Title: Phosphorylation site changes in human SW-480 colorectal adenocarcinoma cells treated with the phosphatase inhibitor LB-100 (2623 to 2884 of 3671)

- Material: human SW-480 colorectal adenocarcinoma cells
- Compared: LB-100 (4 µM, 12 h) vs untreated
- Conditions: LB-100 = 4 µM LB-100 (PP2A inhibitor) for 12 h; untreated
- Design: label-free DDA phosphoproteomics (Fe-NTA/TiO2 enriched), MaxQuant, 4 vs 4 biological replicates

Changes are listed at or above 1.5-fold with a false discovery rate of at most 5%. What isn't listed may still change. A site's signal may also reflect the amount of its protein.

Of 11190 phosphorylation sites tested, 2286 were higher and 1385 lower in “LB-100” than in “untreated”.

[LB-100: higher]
Reticulocalbin-1 (RCN1 S55) [Q15293]: 2.1x, q=0.002; Serine/threonine-protein kinase Chk1 (CHEK1 T382) [O14757]: 2.1x, q=0.01; Sphingosine-1-phosphate phosphatase 1 (SGPP1 S101) [Q9BX95]: 2.1x, q=0.009; Cyclin-dependent kinase 18 (CDK18 S132) [Q07002]: 2.1x, q=0.007; Chaperone Ric-8A (RIC8A S502) [Q9NPQ8]: 2.1x, q=0.0001; Heterogeneous nuclear ribonucleoprotein M (HNRNPM S513) [P52272]: 2.1x, q=0.005; Intraflagellar transport protein 43 homolog (IFT43 S78) [Q96FT9]: 2.1x, q=0.009; Transmembrane protein 209 (TMEM209 S248) [Q96SK2]: 2.1x, q=0.007; Extended synaptotagmin-2 (ESYT2 S743) [A0FGR8]: 2.1x, q=0.0009; Ephrin type-A receptor 2 (EPHA2 S901) [P29317]: 2.1x, q=0.002; Vesicle-trafficking protein SEC22b (SEC22B S137) [O75396]: 2.1x, q=0.0005; Cell division cycle-associated protein 3 (CDCA3 S44) [Q99618]: 2.1x, q=0.0009; Keratin, type I cytoskeletal 18 (KRT18 T8) [P05783]: 2.1x, q=0.005; BAG family molecular chaperone regulator 3 (BAG3 S289) [O95817]: 2.1x, q=0.007; Zinc finger protein 385A (ZNF385A T180) [Q96PM9]: 2.1x, q=0.004; RNA-binding protein 14 (RBM14 S618) [Q96PK6]: 2.1x, q=0.0003; Ribosomal oxygenase 1 (RIOX1 S109) [Q9H6W3]: 2.1x, q=0.002.
Calmodulin-regulated spectrin-associated protein 3 (CAMSAP3 S814) [Q9P1Y5]: 2.1x, q=0.0004; Abl interactor 1 (ABI1 T215) [Q8IZP0]: 2.1x, q=0.01; Anillin (ANLN S658) [Q9NQW6]: 2.1x, q=0.003; Ribosomal L1 domain-containing protein 1 (RSL1D1 S392) [O76021]: 2.1x, q=0.002; Bromodomain and WD repeat-containing protein 1 (BRWD1 S696) [Q9NSI6]: 2.1x, q=0.03; Ribosomal RNA processing protein 1 homolog B (RRP1B S453) [Q14684]: 2.1x, q=0.01; Filamin-C (FLNC S2233) [Q14315]: 2.1x, q=0.0003; TOM1-like protein 1 (TOM1L1 S321) [O75674]: 2.1x, q=0.02; Structure-specific endonuclease subunit EME1 (EME1 T150) [Q96AY2]: 2.1x, q=0.0008; Neuroblast differentiation-associated protein AHNAK (AHNAK T4100) [Q09666]: 2.1x, q=0.002; Serine/arginine repetitive matrix protein 2 (SRRM2 T2599) [Q9UQ35]: 2.1x, q=0.03; Liprin-beta-1 (PPFIBP1 S524) [Q86W92]: 2.1x, q=0.01; Mismatch repair endonuclease PMS2 (PMS2 S403) [P54278]: 2.1x, q=0.005; Fructose-bisphosphate aldolase A (ALDOA S46) [P04075]: 2.1x, q=0.005; Sorbin and SH3 domain-containing protein 1 (SORBS1 T497) [Q9BX66]: 2.1x, q=0.0006; Protein SPT2 homolog (SPTY2D1 S470) [Q68D10]: 2.1x, q=0.001; Rho guanine nucleotide exchange factor 12 (ARHGEF12 S22) [Q9NZN5]: 2.1x, q=0.008.
Large ribosomal subunit protein eL24 (RPL24 S86) [P83731]: 2.1x, q=0.0002; Large ribosomal subunit protein uL24 (RPL26 S32) [P61254]: 2.1x, q=0.0006; High mobility group protein HMG-I/HMG-Y (HMGA1 S6) [P17096]: 2.1x, q=0.0008; Retinoic acid-induced protein 1 (RAI1 S1013) [Q7Z5J4]: 2.1x, q=0.008; Breast cancer anti-estrogen resistance protein 3 (BCAR3 S83) [O75815]: 2.1x, q=0.0009; Histone H1.3 (H1-3 T18) [P16402]: 2.1x, q=0.0004; Prelamin-A/C (LMNA T3) [P02545]: 2.1x, q=0.0003; Nuclear receptor corepressor 2 (NCOR2 S67) [Q9Y618]: 2.1x, q=0.02; SPATS2-like protein (SPATS2L S159) [Q9NUQ6]: 2.1x, q=0.003; Ankycorbin (RAI14 T249) [Q9P0K7]: 2.1x, q=0.004; Lipopolysaccharide-responsive and beige-like anchor protein (LRBA S1261) [P50851]: 2.1x, q=0.002; Apoptotic chromatin condensation inducer in the nucleus (ACIN1 S243) [Q9UKV3]: 2.1x, q=0.0004; Rho guanine nucleotide exchange factor 12 (ARHGEF12 S28) [Q9NZN5]: 2.1x, q=0.001; Telomere-associated protein RIF1 (RIF1 S2234) [Q5UIP0]: 2.1x, q=0.01; Lysine-rich nucleolar protein 1 (KNOP1 S111) [Q1ED39]: 2.1x, q=0.01; Nuclear receptor coactivator 7 (NCOA7 T134) [Q8NI08]: 2.1x, q=0.009; Heterogeneous nuclear ribonucleoprotein K (HNRNPK S75) [P61978]: 2.1x, q=0.005.
Vacuolar fusion protein CCZ1 homolog (CCZ1 S368) [P86791]: 2.1x, q=0.01; TBC1 domain family member 22A (TBC1D22A S167) [Q8WUA7]: 2.1x, q=0.01; Probable ATP-dependent RNA helicase DDX10 (DDX10 S539) [Q13206]: 2.1x, q=0.03; Protein cordon-bleu (COBL S235) [O75128]: 2.1x, q=0.01; Very-long-chain enoyl-CoA reductase (TECR S49) [Q9NZ01]: 2.1x, q=0.008; Protein PALS1 (PALS1 S25) [Q8N3R9]: 2.1x, q=0.005; Flap endonuclease GEN homolog 1 (GEN1 S269) [Q17RS7]: 2.1x, q=0.009; Microtubule-associated protein 1B (MAP1B T1932) [P46821]: 2.1x, q=0.0006; N-alpha-acetyltransferase 30 (NAA30 S189) [Q147X3]: 2.1x, q=0.03; Serine/threonine-protein kinase N2 (PKN2 S360) [Q16513]: 2.1x, q=0.002; BAG family molecular chaperone regulator 3 (BAG3 S291) [O95817]: 2.1x, q=0.02; Cofilin-2 (CFL2 S3) [Q9Y281]: 2.1x, q=0.008; Protein SCAF11 (SCAF11 S687) [Q99590]: 2.1x, q=0.02; 182 kDa tankyrase-1-binding protein (TNKS1BP1 S1138) [Q9C0C2]: 2.1x, q=0.0009; Proliferation-associated protein 2G4 (PA2G4 S361) [Q9UQ80]: 2.1x, q=0.009; Tudor domain-containing protein 7 (TDRD7 S319) [Q8NHU6]: 2.1x, q=0.0007; WAS protein family homolog 6 (WASH6P S327) [Q9NQA3]: 2.1x, q=0.006.
Septin-7 (SEPTIN7 S334) [Q16181]: 2.1x, q=0.0002; Thyroid hormone receptor-associated protein 3 (THRAP3 S444) [Q9Y2W1]: 2.1x, q=0.003; Cell division cycle-associated protein 3 (CDCA3 T10) [Q99618]: 2.1x, q=0.006; Uncharacterized protein KIAA1671 (KIAA1671 S508) [Q9BY89]: 2.1x, q=0.002; Ribosomal RNA small subunit methyltransferase NEP1 (EMG1 S5) [Q92979]: 2.1x, q=0.001; PDZ and LIM domain protein 5 (PDLIM5 S137) [Q96HC4]: 2.1x, q=0.01; PDZ domain-containing protein GIPC1 (GIPC1 S232) [O14908]: 2.1x, q=0.0006; Unconventional myosin-IXb (MYO9B S1405) [Q13459]: 2.1x, q=0.002; Cohesin subunit SA-2 (STAG2 T1109) [Q8N3U4]: 2.1x, q=0.01; Kinesin-like protein KIF23 (KIF23 T738) [Q02241]: 2.1x, q=0.002; Lamina-associated polypeptide 2, isoform alpha (TMPO S424) [P42166]: 2.1x, q=0.0001; Steroid receptor RNA activator 1 (SRA1 S57) [Q9HD15]: 2.1x, q=0.0009; Serine/threonine-protein kinase SMG1 (SMG1 S115) [Q96Q15]: 2x, q=0.004; Probable helicase senataxin (SETX S1330) [Q7Z333]: 2x, q=0.0002; BCL2/adenovirus E1B 19 kDa protein-interacting protein 3-like (BNIP3L S166) [O60238]: 2x, q=0.0007; Lysine-specific demethylase 3B (KDM3B S773) [Q7LBC6]: 2x, q=0.005; Uncharacterized protein KIAA1671 (KIAA1671 S284) [Q9BY89]: 2x, q=0.003.
Survival of motor neuron-related-splicing factor 30 (SMNDC1 S201) [O75940]: 2x, q=0.001; KH domain-containing, RNA-binding, signal transduction-associated protein 1 (KHDRBS1 S20) [Q07666]: 2x, q=0.0008; DDB1- and CUL4-associated factor 1 (DCAF1 S895) [Q9Y4B6]: 2x, q=0.0006; Ankyrin repeat and SAM domain-containing protein 1A (ANKS1A S887) [Q92625]: 2x, q=0.01; Serine/threonine-protein kinase MARK2 (MARK2 S390) [Q7KZI7]: 2x, q=0.002; Eukaryotic translation initiation factor 4E transporter (EIF4ENIF1 S115) [Q9NRA8]: 2x, q=0.005; Proteasome subunit alpha type-4 (PSMA4 S13) [P25789]: 2x, q=0.004; Kinesin-like protein KIF20B (KIF20B S1573) [Q96Q89]: 2x, q=0.006; Extended synaptotagmin-1 (ESYT1 S627) [Q9BSJ8]: 2x, q=0.009; Golgin subfamily B member 1 (GOLGB1 S138) [Q14789]: 2x, q=0.009; MAP7 domain-containing protein 2 (MAP7D2 S290) [Q96T17]: 2x, q=0.003; CUE domain-containing protein 2 (CUEDC2 S110) [Q9H467]: 2x, q=0.004; Drebrin-like protein (DBNL S232) [Q9UJU6]: 2x, q=0.02; WD repeat-containing protein 46 (WDR46 S41) [O15213]: 2x, q=0.0003; Protein transport protein Sec16A (SEC16A S314) [O15027]: 2x, q=0.002; Lamina-associated polypeptide 2, isoform alpha (TMPO S310) [P42166]: 2x, q=0.003; Translocation protein SEC62 (SEC62 T155) [Q99442]: 2x, q=0.005.
Mediator of DNA damage checkpoint protein 1 (MDC1 T1403) [Q14676]: 2x, q=0.001; Calmodulin-regulated spectrin-associated protein 1 (CAMSAP1 S1052) [Q5T5Y3]: 2x, q=0.02; Citron Rho-interacting kinase (CIT S480) [O14578]: 2x, q=0.0005; Sorbin and SH3 domain-containing protein 2 (SORBS2 S259) [O94875]: 2x, q=0.01; Poly(A) polymerase gamma (PAPOLG S525) [Q9BWT3]: 2x, q=0.001; Condensin complex subunit 2 (NCAPH S81) [Q15003]: 2x, q=0.01; Cation-dependent mannose-6-phosphate receptor (M6PR S267) [P20645]: 2x, q=0.0008; Neurofibromin (NF1 S2543) [P21359]: 2x, q=0.0009; Eukaryotic translation initiation factor 4B (EIF4B S283) [P23588]: 2x, q=0.005; Zinc finger CCCH domain-containing protein 11B (ZC3H11B/ZC3H11A S495) [A0A1B0GTU1]: 2x, q=0.002; Desmoplakin (DSP S1658) [P15924]: 2x, q=0.001; MAP/microtubule affinity-regulating kinase 3 (MARK3 S601) [P27448]: 2x, q=0.03; E3 ubiquitin-protein ligase HUWE1 (HUWE1 S3135) [Q7Z6Z7]: 2x, q=0.02; Phosphorylase b kinase regulatory subunit alpha, liver isoform (PHKA2 S1044) [P46019]: 2x, q=0.04; Keratin, type II cytoskeletal 8 (KRT8 S37) [P05787]: 2x, q=0.0002; Inner centromere protein (INCENP S72) [Q9NQS7]: 2x, q=0.01; Nesprin-3 (SYNE3 S763) [Q6ZMZ3]: 2x, q=0.03.
182 kDa tankyrase-1-binding protein (TNKS1BP1 S178) [Q9C0C2]: 2x, q=0.001; General transcription factor IIF subunit 1 (GTF2F1 S433) [P35269]: 2x, q=0.0003; Alpha-adducin (ADD1 S12) [P35611]: 2x, q=0.0003; Eukaryotic translation initiation factor 5B (EIF5B S107) [O60841]: 2x, q=0.002; WD repeat-containing protein 43 (WDR43 S431) [Q15061]: 2x, q=0.002; Protein Hook homolog 1 (HOOK1 S235) [Q9UJC3]: 2x, q=0.002; Protein FAM53C (FAM53C S162) [Q9NYF3]: 2x, q=0.005; Tubby-related protein 3 (TULP3 S9) [O75386]: 2x, q=0.005; Probable ATP-dependent RNA helicase DDX17 (DDX17 S64) [Q92841]: 2x, q=0.003; Ankyrin repeat and BTB/POZ domain-containing protein 2 (ABTB2 S365) [Q8N961]: 2x, q=0.01; Neuroblast differentiation-associated protein AHNAK (AHNAK S210) [Q09666]: 2x, q=0.0003; Small glutamine-rich tetratricopeptide repeat-containing protein alpha (SGTA S77) [O43765]: 2x, q=0.01; SH3 domain-binding protein 2 (SH3BP2 S278) [P78314]: 2x, q=0.01; Thyroid hormone receptor-associated protein 3 (THRAP3 S575) [Q9Y2W1]: 2x, q=0.0006; RNA polymerase II-associated protein 3 (RPAP3 S481) [Q9H6T3]: 2x, q=0.0008; Integrin beta-4 (ITGB4 T1504) [P16144]: 2x, q=0.04; Mitochondrial import receptor subunit TOM34 (TOMM34 S186) [Q15785]: 2x, q=0.003.
General vesicular transport factor p115 (USO1 S942) [O60763]: 2x, q=0.0008; La-related protein 7 (LARP7 S298) [Q4G0J3]: 2x, q=0.04; DNA (cytosine-5)-methyltransferase 1 (DNMT1 S152) [P26358]: 2x, q=0.009; Cilia- and flagella-associated protein 97 (CFAP97 S488) [Q9P2B7]: 2x, q=0.01; BET1 homolog (BET1 S50) [O15155]: 2x, q=0.03; Leucine zipper protein 1 (LUZP1 S690) [Q86V48]: 2x, q=0.001; Rho GTPase-activating protein 5 (ARHGAP5 S1195) [Q13017]: 2x, q=0.008; 7SK snRNA methylphosphate capping enzyme (MEPCE S390) [Q7L2J0]: 2x, q=0.002; Eukaryotic translation initiation factor 3 subunit A (EIF3A S584) [Q14152]: 2x, q=0.01; Nestin (NES S398) [P48681]: 2x, q=0.0006; Microtubule-associated protein 4 (MAP4 S636) [P27816]: 2x, q=0.0002; Desmoplakin (DSP S176) [P15924]: 2x, q=0.003; Phosphatase and actin regulator 4 (PHACTR4 S628) [Q8IZ21]: 2x, q=0.002; Leucine-rich repeat flightless-interacting protein 1 (LRRFIP1 S120) [Q32MZ4]: 2x, q=0.02; Stathmin (STMN1 S63) [P16949]: 2x, q=0.01; Pericentrin (PCNT S2477) [O95613]: 2x, q=0.0009; Non-POU domain-containing octamer-binding protein (NONO T450) [Q15233]: 2x, q=0.003.
RecQ-mediated genome instability protein 1 (RMI1 S284) [Q9H9A7]: 2x, q=0.01; Plakophilin-2 (PKP2 S197) [Q99959]: 2x, q=0.001; Serine/threonine-protein phosphatase 2A 56 kDa regulatory subunit epsilon isoform (PPP2R5E T7) [Q16537]: 2x, q=0.0003; Oxysterol-binding protein-related protein 3 (OSBPL3 S34) [Q9H4L5]: 2x, q=0.0005; PDZ and LIM domain protein 4 (PDLIM4 S132) [P50479]: 2x, q=0.04; Proliferation marker protein Ki-67 (MKI67 T1327) [P46013]: 2x, q=0.003; Zinc finger protein-like 1 (ZFPL1 T223) [O95159]: 2x, q=0.007; Myristoylated alanine-rich C-kinase substrate (MARCKS S118) [P29966]: 2x, q=0.0003.

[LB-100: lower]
Apoptotic chromatin condensation inducer in the nucleus (ACIN1 S1327 and/or S1331) [Q9UKV3]: 1.5x, q=0.05; Polyhomeotic-like protein 3 (PHC3 T609) [Q8NDX5]: 1.5x, q=0.003; Disintegrin and metalloproteinase domain-containing protein 9 (ADAM9 S758) [Q13443]: 1.5x, q=0.02; RNA polymerase-associated protein LEO1 (LEO1 S197) [Q8WVC0]: 1.5x, q=0.0009; Shugoshin 1 (SGO1 S436) [Q5FBB7]: 1.5x, q=0.05; Lethal(3)malignant brain tumor-like protein 2 (L3MBTL2 S688) [Q969R5]: 1.5x, q=0.04; Serine/arginine repetitive matrix protein 2 (SRRM2 S1387) [Q9UQ35]: 1.5x, q=0.002; Ubiquitin carboxyl-terminal hydrolase 42 (USP42 S1219) [Q9H9J4]: 1.5x, q=0.03; Serine/arginine repetitive matrix protein 1 (SRRM1 S607) [Q8IYB3]: 1.5x, q=0.002; Serine/arginine repetitive matrix protein 2 (SRRM2 S2702) [Q9UQ35]: 1.5x, q=0.002; Synaptogyrin-2 (SYNGR2 S3) [O43760]: 1.5x, q=0.01; Chromatin assembly factor 1 subunit B (CHAF1B S410) [Q13112]: 1.5x, q=0.001; Serine/arginine repetitive matrix protein 2 (SRRM2 S297) [Q9UQ35]: 1.5x, q=0.0008; Serine/arginine repetitive matrix protein 2 (SRRM2 S1270) [Q9UQ35]: 1.5x, q=0.008; Bcl-2-associated transcription factor 1 (BCLAF1 S397) [Q9NYF8]: 1.5x, q=0.003; Cyclin-dependent kinase 12 (CDK12 S318) [Q9NYV4]: 1.5x, q=0.02; Cyclin-T2 (CCNT2 S480) [O60583]: 1.5x, q=0.005; DNA ligase 1 (LIG1 S911 and/or S913) [P18858]: 1.5x, q=0.02; Putative ATP-dependent RNA helicase DHX57 (DHX57 S132) [Q6P158]: 1.5x, q=0.05; Histone H3.3 (H3-3A/H3-4/H3-7 S58) [P84243]: 1.5x, q=0.04; Zinc finger CCCH domain-containing protein 11B (ZC3H11B S171) [A0A1B0GTU1]: 1.5x, q=0.007; RNA-binding protein FXR1 (FXR1 S409) [P51114]: 1.5x, q=0.02; Serine/arginine repetitive matrix protein 2 (SRRM2 S954) [Q9UQ35]: 1.5x, q=0.002; Myeloid differentiation primary response protein MyD88 (MYD88 S244) [Q99836]: 1.5x, q=0.02; Coiled-coil domain-containing protein 86 (CCDC86 S47) [Q9H6F5]: 1.5x, q=0.004; E3 ubiquitin-protein ligase TRIP12 (TRIP12 S1427) [Q14669]: 1.5x, q=0.05; RNA-binding protein FXR1 (FXR1 S406) [P51114]: 1.5x, q=0.004; Splicing factor, arginine/serine-rich 19 (SCAF1 T989) [Q9H7N4]: 1.5x, q=0.04; Atrophin-1 (ATN1 S661) [P54259]: 1.5x, q=0.002.
Bromodomain-containing protein 9 (BRD9 S588) [Q9H8M2]: 1.5x, q=0.007; Cyclin-dependent kinase 11B (CDK11B S589) [P21127]: 1.5x, q=0.002; Tyrosine-protein kinase BAZ1B (BAZ1B S1468) [Q9UIG0]: 1.5x, q=0.002; PAXIP1-associated glutamate-rich protein 1 (PAGR1 S143) [Q9BTK6]: 1.5x, q=0.04; Serine/arginine repetitive matrix protein 2 (SRRM2 T2034) [Q9UQ35]: 1.5x, q=0.001; E1A-binding protein p400 (EP400 T3152) [Q96L91]: 1.5x, q=0.03; Histone-lysine N-methyltransferase 2C (KMT2C S4267) [Q8NEZ4]: 1.5x, q=0.03; General transcription factor 3C polypeptide 1 (GTF3C1 S1856) [Q12789]: 1.5x, q=0.002; Zinc finger protein 608 (ZNF608 S421) [Q9ULD9]: 1.5x, q=0.02; Zinc finger protein 777 (ZNF777 S47) [Q9ULD5]: 1.5x, q=0.01; Pericentrin (PCNT S2355) [O95613]: 1.5x, q=0.02; 17S U2 SnRNP complex component HTATSF1 (HTATSF1 S721) [O43719]: 1.5x, q=0.01; Bromodomain adjacent to zinc finger domain protein 2A (BAZ2A S1397) [Q9UIF9]: 1.5x, q=0.002; NAD-dependent protein deacetylase sirtuin-1 (SIRT1 S169) [Q96EB6]: 1.5x, q=0.04; Histone-lysine N-methyltransferase SETD2 (SETD2 S1413 and/or S1415 and/or S1417) [Q9BYW2]: 1.5x, q=0.03; TP53-binding protein 1 (TP53BP1 S265) [Q12888]: 1.5x, q=0.002; Serine/threonine-protein kinase PRP4 homolog (PRP4K S277) [Q13523]: 1.5x, q=0.04; Enhancer of polycomb homolog 2 (EPC2 S538) [Q52LR7]: 1.5x, q=0.006; U3 small nucleolar RNA-associated protein 18 homolog (UTP18 S121) [Q9Y5J1]: 1.5x, q=0.002; 1-phosphatidylinositol 4,5-bisphosphate phosphodiesterase delta-3 (PLCD3 S496) [Q8N3E9]: 1.5x, q=0.002; Serine/arginine repetitive matrix protein 2 (SRRM2 S876) [Q9UQ35]: 1.5x, q=0.003; Zinc finger protein 592 (ZNF592 S1264) [Q92610]: 1.5x, q=0.003; Serine/arginine repetitive matrix protein 1 (SRRM1 S740) [Q8IYB3]: 1.5x, q=0.003; Apoptosis-inducing factor 1, mitochondrial (AIFM1 S268) [O95831]: 1.5x, q=0.002; Sodium-dependent phosphate transporter 2 (SLC20A2 S259) [Q08357]: 1.5x, q=0.003; RNA exonuclease 1 homolog (REXO1 S459) [Q8N1G1]: 1.5x, q=0.04; INO80 complex subunit B (INO80B S351) [Q9C086]: 1.5x, q=0.005; Protein scribble homolog (SCRIB S1448) [Q14160]: 1.5x, q=0.003; Histone-lysine N-methyltransferase 2C (KMT2C S2828) [Q8NEZ4]: 1.5x, q=0.04.
Coiled-coil domain-containing protein 6 (CCDC6 S328) [Q16204]: 1.5x, q=0.01; Death-inducer obliterator 1 (DIDO1 S805) [Q9BTC0]: 1.5x, q=0.003; RNA polymerase-associated protein LEO1 (LEO1 T188) [Q8WVC0]: 1.5x, q=0.001; Chromosome alignment-maintaining phosphoprotein 1 (CHAMP1 S416) [Q96JM3]: 1.5x, q=0.002; Wings apart-like protein homolog (WAPL S226) [Q7Z5K2]: 1.5x, q=0.005; SAFB-like transcription modulator (SLTM S289) [Q9NWH9]: 1.5x, q=0.01; Stromal interaction molecule 1 (STIM1 S618) [Q13586]: 1.5x, q=0.003; Serine/arginine repetitive matrix protein 2 (SRRM2 S2046) [Q9UQ35]: 1.5x, q=0.0006; Serine/arginine repetitive matrix protein 2 (SRRM2 S1458) [Q9UQ35]: 1.5x, q=0.02; Rho guanine nucleotide exchange factor 11 (ARHGEF11 S663) [O15085]: 1.5x, q=0.04; Serine/arginine repetitive matrix protein 1 (SRRM1 S636) [Q8IYB3]: 1.5x, q=0.02; Serine/threonine-protein kinase PRP4 homolog (PRP4K Y849) [Q13523]: 1.5x, q=0.004; Retinoblastoma-like protein 2 (RBL2 S662) [Q08999]: 1.5x, q=0.02; Sin3 histone deacetylase corepressor complex component SDS3 (SUDS3 S234) [Q9H7L9]: 1.5x, q=0.003; Myb-related protein B (MYBL2 T266) [P10244]: 1.5x, q=0.007; Beta-2-syntrophin (SNTB2 S110) [Q13425]: 1.5x, q=0.003; Histone acetyltransferase KAT6A (KAT6A S1113) [Q92794]: 1.5x, q=0.008; Remodeling and spacing factor 1 (RSF1 S473) [Q96T23]: 1.5x, q=0.009; Pogo transposable element with ZNF domain (POGZ S445) [Q7Z3K3]: 1.5x, q=0.02; Thyroid hormone receptor-associated protein 3 (THRAP3 S379) [Q9Y2W1]: 1.5x, q=0.001; Tumor necrosis factor receptor superfamily member 16 (NGFR S313) [P08138]: 1.5x, q=0.009; Bcl-2-associated transcription factor 1 (BCLAF1 S512) [Q9NYF8]: 1.5x, q=0.001; Serine/arginine repetitive matrix protein 2 (SRRM2 S950) [Q9UQ35]: 1.5x, q=0.02; DNA (cytosine-5)-methyltransferase 1 (DNMT1 S714) [P26358]: 1.5x, q=0.007; MYND-type zinc finger-containing chromatin reader ZMYND8 (ZMYND8 S655) [Q9ULU4]: 1.5x, q=0.01; DNA excision repair protein ERCC-6-like (ERCC6L S820) [Q2NKX8]: 1.5x, q=0.005; FMR1-interacting protein NUFIP2 (NUFIP2 S212) [Q7Z417]: 1.5x, q=0.01; Serine/arginine repetitive matrix protein 2 (SRRM2 S2044) [Q9UQ35]: 1.5x, q=0.0006; Sterile alpha motif domain-containing protein 1 (SAMD1 S161) [Q6SPF0]: 1.5x, q=0.01.
Bromodomain and WD repeat-containing protein 1 (BRWD1 S1475) [Q9NSI6]: 1.5x, q=0.02; Histone-lysine N-methyltransferase 2A (KMT2A S2201) [Q03164]: 1.5x, q=0.05; Remodeling and spacing factor 1 (RSF1 S622) [Q96T23]: 1.5x, q=0.002; Serine/arginine repetitive matrix protein 1 (SRRM1 S605) [Q8IYB3]: 1.5x, q=0.003; Presenilin-2 (PSEN2 S25) [P49810]: 1.5x, q=0.003; Protein Jade-3 (JADE3 S566) [Q92613]: 1.5x, q=0.01; Protein IWS1 homolog (IWS1 S198) [Q96ST2]: 1.5x, q=0.01; E3 ubiquitin-protein ligase RBBP6 (RBBP6 T984) [Q7Z6E9]: 1.5x, q=0.002; Protein scribble homolog (SCRIB S1226) [Q14160]: 1.5x, q=0.03; Zinc finger protein 827 (ZNF827 S689) [Q17R98]: 1.5x, q=0.02; Testis-expressed protein 264 (TEX264 S244) [Q9Y6I9]: 1.5x, q=0.01; Protein ELYS (AHCTF1 S1944) [Q8WYP5]: 1.5x, q=0.004; Reduced folate transporter (SLC19A1 S225) [P41440]: 1.5x, q=0.03; Serine/threonine-protein phosphatase 4 regulatory subunit 3A (PPP4R3A S117) [Q6IN85]: 1.5x, q=0.01.